Daphnia magna BCL2-associated athanogene 6 (APZ42_022859)

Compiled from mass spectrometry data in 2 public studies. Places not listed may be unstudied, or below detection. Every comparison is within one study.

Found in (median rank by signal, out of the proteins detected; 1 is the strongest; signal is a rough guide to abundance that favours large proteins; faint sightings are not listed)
  whole organism | rank 1100 of 2300 (1 study)
  gut | rank 1900 of 5000 (1 study)
  whole body | rank 1800 of 4400 (1 study)